Title: Large ribosomal subunit protein uL18 C-terminal eukaryotes domain-containing protein (EMIHUDRAFT_434648), Emiliania huxleyi [R1D1T8]

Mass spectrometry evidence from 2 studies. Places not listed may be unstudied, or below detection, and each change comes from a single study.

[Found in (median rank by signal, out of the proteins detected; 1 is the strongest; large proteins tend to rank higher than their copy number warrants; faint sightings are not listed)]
  cultured cells  no. 160 of 2300 (2 studies, 130 to 200)

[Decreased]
  100 nM HHQ vs DMSO control [Emiliania huxleyi cultures]: 1.7× (n=4)
  100 ng/ml HHQ vs DMSO vehicle control [axenic Emiliania huxleyi CCMP2090 cultures]: 2× (n=4)